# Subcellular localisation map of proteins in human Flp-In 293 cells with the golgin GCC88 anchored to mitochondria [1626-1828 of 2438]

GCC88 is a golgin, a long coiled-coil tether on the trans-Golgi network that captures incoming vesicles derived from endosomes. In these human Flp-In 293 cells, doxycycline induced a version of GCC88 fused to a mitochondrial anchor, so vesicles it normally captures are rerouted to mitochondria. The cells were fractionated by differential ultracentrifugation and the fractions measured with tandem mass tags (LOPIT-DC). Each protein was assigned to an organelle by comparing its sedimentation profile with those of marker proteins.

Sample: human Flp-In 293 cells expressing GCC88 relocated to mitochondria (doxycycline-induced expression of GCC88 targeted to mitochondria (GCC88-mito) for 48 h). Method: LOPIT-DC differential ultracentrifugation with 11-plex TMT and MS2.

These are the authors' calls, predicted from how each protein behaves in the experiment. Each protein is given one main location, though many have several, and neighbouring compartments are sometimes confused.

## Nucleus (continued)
gene	accession	protein name	note
ESCO2	Q56NI9	N-acetyltransferase ESCO2	
ESF1	Q9H501	ESF1 homolog	
ESS2	Q96DF8	Splicing factor ESS-2 homolog	
EXO1	Q9UQ84	Exonuclease 1	
EXOSC1	Q9Y3B2	Exosome complex component CSL4	
EXOSC10	Q01780	Exosome complex component 10	
EXOSC2	Q13868	Exosome complex component RRP4	
EXOSC3	Q9NQT5	Exosome complex component RRP40	
EXOSC4	Q9NPD3	Exosome complex component RRP41	
EXOSC5	Q9NQT4	Exosome complex component RRP46	
EXOSC7	Q15024	Exosome complex component RRP42	
EXOSC9	Q06265	Exosome complex component RRP45	
FAM111B	Q6SJ93	Serine protease FAM111B	
FAM120B	Q96EK7	Constitutive coactivator of peroxisome proliferator-activated receptor gamma	
FAM76B	Q5HYJ3	Protein FAM76B	
FANCI	Q9NVI1	Fanconi anemia group I protein	
FBL	P22087	rRNA 2'-O-methyltransferase fibrillarin	
FBRS	Q9HAH7	Probable fibrosin-1	
FBXL18	Q96ME1	F-box/LRR-repeat protein 18	
FBXO11	Q86XK2	F-box only protein 11	
FBXO28	Q9NVF7	F-box only protein 28	
FCF1	Q9Y324	rRNA-processing protein FCF1 homolog	
FIG4	Q92562	Polyphosphoinositide phosphatase	annotated in UniProt as endosome membrane
FLYWCH2	Q96CP2	FLYWCH family member 2	
FRA10AC1	Q70Z53	Protein FRA10AC1	
FSAF1	Q8NDD1	40S small subunit processome assembly factor 1	
FSD1	Q9BTV5	Fibronectin type III and SPRY domain-containing protein 1	
FTSJ3	Q8IY81	pre-rRNA 2'-O-ribose RNA methyltransferase FTSJ3	
FUBP1	Q96AE4	Far upstream element-binding protein 1	
FUBP3	Q96I24	Far upstream element-binding protein 3	
FYTTD1	Q96QD9	UAP56-interacting factor	
GLCCI1	Q86VQ1	Glucocorticoid-induced transcript 1 protein	
GLE1	Q53GS7	mRNA export factor GLE1	
GNL2	Q13823	Nucleolar GTP-binding protein 2	
GNL3L	Q9NVN8	Guanine nucleotide-binding protein-like 3-like protein	
GNPNAT1	Q96EK6	Glucosamine 6-phosphate N-acetyltransferase	annotated in UniProt as Golgi and endosome membrane
GPATCH1	Q9BRR8	G patch domain-containing protein 1	
GPKOW	Q92917	G-patch domain and KOW motifs-containing protein	
GSE1	Q14687	Genetic suppressor element 1	
GTF2E1	P29083	General transcription factor IIE subunit 1	
GTF2E2	P29084	Transcription initiation factor IIE subunit beta	
GTF2F1	P35269	General transcription factor IIF subunit 1	
GTF2F2	P13984	General transcription factor IIF subunit 2	
GTF2H1	P32780	General transcription factor IIH subunit 1	
GTF2H2	Q13888	General transcription factor IIH subunit 2	
GTF2H3	Q13889	General transcription factor IIH subunit 3	
GTF2H4	Q92759	General transcription factor IIH subunit 4	
GTF3C1	Q12789	General transcription factor 3C polypeptide 1	
GTF3C3	Q9Y5Q9	General transcription factor 3C polypeptide 3	
GTF3C4	Q9UKN8	General transcription factor 3C polypeptide 4	
GTF3C5	Q9Y5Q8	General transcription factor 3C polypeptide 5	
GTPBP4	Q9BZE4	GTP-binding protein 4	
GTSE1	Q9NYZ3	G2 and S phase-expressed protein 1	annotated in UniProt as cytoplasm and cytoskeleton
GZF1	Q9H116	GDNF-inducible zinc finger protein 1	
HAUS2	Q9NVX0	HAUS augmin-like complex subunit 2	annotated in UniProt as cytoplasm and cytoskeleton
HAUS3	Q68CZ6	HAUS augmin-like complex subunit 3	annotated in UniProt as cytoplasm and cytoskeleton
HAUS6	Q7Z4H7	HAUS augmin-like complex subunit 6	annotated in UniProt as cytoplasm and cytoskeleton
HAUS7	Q99871	HAUS augmin-like complex subunit 7	annotated in UniProt as cytoplasm and cytoskeleton
HBS1L	Q9Y450	HBS1-like protein	annotated in UniProt as cytoplasm
HDAC3	O15379	Histone deacetylase 3	
HEATR1	Q9H583	HEAT repeat-containing protein 1	
HELLS	Q9NRZ9	Lymphoid-specific helicase	
HLTF	Q14527	Helicase-like transcription factor	
HMG20A	Q9NP66	High mobility group protein 20A	
HMG20B	Q9P0W2	SWI/SNF-related matrix-associated actin-dependent regulator of chromatin subfamily E member 1-related	
HNRNPA0	Q13151	Heterogeneous nuclear ribonucleoprotein A0	
HNRNPC	P07910	Heterogeneous nuclear ribonucleoproteins C1/C2	
HNRNPDL	O14979	Heterogeneous nuclear ribonucleoprotein D-like	
HNRNPLL	Q8WVV9	Heterogeneous nuclear ribonucleoprotein L-like	
HNRNPM	P52272	Heterogeneous nuclear ribonucleoprotein M	
HOOK3	Q86VS8	Protein Hook homolog 3	annotated in UniProt as cytoplasm and cytoskeleton
HOXA5	P20719	Homeobox protein Hox-A5	
HPS5	Q9UPZ3	BLOC-2 complex member HPS5	annotated in UniProt as cytoplasm and cytosol
ICE1	Q9Y2F5	Little elongation complex subunit 1	
ICE2	Q659A1	Little elongation complex subunit 2	
IFRD2	Q12894	Interferon-related developmental regulator 2	
IK	Q13123	Protein Red	
ILKAP	Q9H0C8	Integrin-linked kinase-associated serine/threonine phosphatase 2C	annotated in UniProt as cytoplasm
IMP3	Q9NV31	U3 small nucleolar ribonucleoprotein protein IMP3	
IMP4	Q96G21	U3 small nucleolar ribonucleoprotein protein IMP4	
INIP	Q9NRY2	SOSS complex subunit C	
INTS1	Q8N201	Integrator complex subunit 1	
INTS10	Q9NVR2	Integrator complex subunit 10	
INTS11	Q5TA45	Integrator complex subunit 11	
INTS12	Q96CB8	Integrator complex subunit 12	
INTS13	Q9NVM9	Integrator complex subunit 13	
INTS14	Q96SY0	Integrator complex subunit 14	
INTS2	Q9H0H0	Integrator complex subunit 2	
INTS3	Q68E01	Integrator complex subunit 3	
INTS6	Q9UL03	Integrator complex subunit 6	
INTS7	Q9NVH2	Integrator complex subunit 7	
INTS8	Q75QN2	Integrator complex subunit 8	
INTS9	Q9NV88	Integrator complex subunit 9	
IRF2BP1	Q8IU81	Interferon regulatory factor 2-binding protein 1	
IRF2BP2	Q7Z5L9	Interferon regulatory factor 2-binding protein 2	
IRF2BPL	Q9H1B7	Probable E3 ubiquitin-protein ligase IRF2BPL	
ISG20L2	Q9H9L3	Interferon-stimulated 20 kDa exonuclease-like 2	
ISY1	Q9ULR0	Pre-mRNA-splicing factor ISY1 homolog	
JADE1	Q6IE81	Protein Jade-1	
JADE3	Q92613	Protein Jade-3	
JMJD1C	Q15652	Probable JmjC domain-containing histone demethylation protein 2C	
JPT2	Q9H910	Jupiter microtubule associated homolog 2	
KANSL3	Q9P2N6	KAT8 regulatory NSL complex subunit 3	
KAT2A	Q92830	Histone acetyltransferase KAT2A	
KAT8	Q9H7Z6	Histone acetyltransferase KAT8	
KATNA1	O75449	Katanin p60 ATPase-containing subunit A1	annotated in UniProt as cytoplasm and midbody
KATNB1	Q9BVA0	Katanin p80 WD40 repeat-containing subunit B1	annotated in UniProt as cytoplasm and cytoskeleton
KBTBD8	Q8NFY9	Kelch repeat and BTB domain-containing protein 8	annotated in UniProt as cytoplasm and cytoskeleton
KDM1A	O60341	Lysine-specific histone demethylase 1A	
KDM3A	Q9Y4C1	Lysine-specific demethylase 3A	
KDM3B	Q7LBC6	Lysine-specific demethylase 3B	
KDM6A	O15550	Lysine-specific demethylase 6A	
KHDC4	Q7Z7F0	KH homology domain-containing protein 4	
KHDRBS3	O75525	KH domain-containing, RNA-binding, signal transduction-associated protein 3	
KIF1C	O43896	Kinesin-like protein KIF1C	annotated in UniProt as cytoplasm and cytoskeleton
KIF20A	O95235	Kinesin-like protein KIF20A	annotated in UniProt as Golgi and cytoplasm
KIF2A	O00139	Kinesin-like protein KIF2A	annotated in UniProt as cytoplasm and cytoskeleton
KIF2C	Q99661	Kinesin-like protein KIF2C	
KIFAP3	Q92845	Kinesin-associated protein 3	
KIN	O60870	DNA/RNA-binding protein KIN17	
KLF16	Q9BXK1	Krueppel-like factor 16	
KLHL7	Q8IXQ5	Kelch-like protein 7	
KNL1	Q8NG31	Outer kinetochore KNL1 complex subunit KNL1	
KNOP1	Q1ED39	Lysine-rich nucleolar protein 1	
KNSTRN	Q9Y448	Small kinetochore-associated protein	
KRI1	Q8N9T8	Protein KRI1 homolog	
KRR1	Q13601	KRR1 small subunit processome component homolog	
LANCL1	O43813	Glutathione S-transferase LANCL1	annotated in UniProt as cytoplasm and cell membrane
LAS1L	Q9Y4W2	Ribosomal biogenesis protein LAS1L	
LDB1	Q86U70	LIM domain-binding protein 1	
LENG1	Q96BZ8	Leukocyte receptor cluster member 1	
LENG8	Q96PV6	Leukocyte receptor cluster member 8	
LIN28B	Q6ZN17	Protein lin-28 homolog B	
LLPH	Q9BRT6	Protein LLP homolog	
LSM11	P83369	U7 snRNA-associated Sm-like protein LSm11	
LSM2	Q9Y333	U6 snRNA-associated Sm-like protein LSm2	
LSM7	Q9UK45	U6 snRNA-associated Sm-like protein LSm7	
LSM8	O95777	U6 snRNA-associated Sm-like protein LSm8	
MAD2L2	Q9UI95	Mitotic spindle assembly checkpoint protein MAD2B	
MAGOHB	Q96A72	Protein mago nashi homolog 2	
MAK16	Q9BXY0	Protein MAK16 homolog	
MAP1A	P78559	Microtubule-associated protein 1A	annotated in UniProt as cytoplasm and cytoskeleton
MAP2	P11137	Microtubule-associated protein 2	annotated in UniProt as cytoplasm and cytoskeleton
MAP2K3	P46734	Dual specificity mitogen-activated protein kinase kinase 3	
MAP4K5	Q9Y4K4	Mitogen-activated protein kinase kinase kinase kinase 5	annotated in UniProt as cytoplasm
MAPT	P10636	Microtubule-associated protein tau	annotated in UniProt as cytoplasm and cytosol
MBNL1	Q9NR56	Muscleblind-like protein 1	
MCM10	Q7L590	Protein MCM10 homolog	
MCM3AP	O60318	Germinal-center associated nuclear protein	
MCM8	Q9UJA3	DNA helicase MCM8	
MCM9	Q9NXL9	DNA helicase MCM9	
MCRS1	Q96EZ8	Microspherule protein 1	
MCTS1	Q9ULC4	Malignant T-cell-amplified sequence 1	annotated in UniProt as cytoplasm
MDN1	Q9NU22	Midasin	
MED1	Q15648	Mediator of RNA polymerase II transcription subunit 1	
MED10	Q9BTT4	Mediator of RNA polymerase II transcription subunit 10	
MED12	Q93074	Mediator of RNA polymerase II transcription subunit 12	
MED15	Q96RN5	Mediator of RNA polymerase II transcription subunit 15	
MED20	Q9H944	Mediator of RNA polymerase II transcription subunit 20	
MED21	Q13503	Mediator of RNA polymerase II transcription subunit 21	
MED23	Q9ULK4	Mediator of RNA polymerase II transcription subunit 23	
MED24	O75448	Mediator of RNA polymerase II transcription subunit 24	
MED25	Q71SY5	Mediator of RNA polymerase II transcription subunit 25	
MED27	Q6P2C8	Mediator of RNA polymerase II transcription subunit 27	
MED28	Q9H204	Mediator of RNA polymerase II transcription subunit 28	
MED29	Q9NX70	Mediator of RNA polymerase II transcription subunit 29	
MED30	Q96HR3	Mediator of RNA polymerase II transcription subunit 30	
MED4	Q9NPJ6	Mediator of RNA polymerase II transcription subunit 4	
MED6	O75586	Mediator of RNA polymerase II transcription subunit 6	
MEN1	O00255	Menin	
MEPCE	Q7L2J0	7SK snRNA methylphosphate capping enzyme	
MIS12	Q9H081	Protein MIS12 homolog	
MKRN2	Q9H000	E3 ubiquitin-protein ligase makorin-2	
MMS22L	Q6ZRQ5	Protein MMS22-like	
MORC2	Q9Y6X9	ATPase MORC2	
MORF4L1	Q9UBU8	Mortality factor 4-like protein 1	
MORF4L2	Q15014	Mortality factor 4-like protein 2	
MPHOSPH10	O00566	U3 small nucleolar ribonucleoprotein protein MPP10	
MPHOSPH6	Q99547	M-phase phosphoprotein 6	
MRE11	P49959	Double-strand break repair protein MRE11	
MRFAP1	Q9Y605	MORF4 family-associated protein 1	
MTMR12	Q9C0I1	Myotubularin-related protein 12	annotated in UniProt as cytoplasm and sarcoplasmic reticulum
MTREX	P42285	Exosome RNA helicase MTR4	
MYEF2	Q9P2K5	Myelin expression factor 2	
NABP2	Q9BQ15	SOSS complex subunit B1	
NAT10	Q9H0A0	RNA cytidine acetyltransferase	
NCAPD3	P42695	Condensin-2 complex subunit D3	
NCAPG2	Q86XI2	Condensin-2 complex subunit G2	
NCAPH2	Q6IBW4	Condensin-2 complex subunit H2	
NCBP1	Q09161	Nuclear cap-binding protein subunit 1	
NCBP2	P52298	Nuclear cap-binding protein subunit 2	
NCBP3	Q53F19	Nuclear cap-binding protein subunit 3	
NCOA6	Q14686	Nuclear receptor coactivator 6	
NCOR1	O75376	Nuclear receptor corepressor 1	
NCOR2	Q9Y618	Nuclear receptor corepressor 2	
NDC80	O14777	Kinetochore protein NDC80 homolog	
NELFA	Q9H3P2	Negative elongation factor A	
NELFB	Q8WX92	Negative elongation factor B	
NELFCD	Q8IXH7	Negative elongation factor C/D	
NELFE	P18615	Negative elongation factor E	
NEPRO	Q6NW34	Nucleolus and neural progenitor protein	
NGDN	Q8NEJ9	Neuroguidin	
NHP2	Q9NX24	H/ACA ribonucleoprotein complex subunit 2	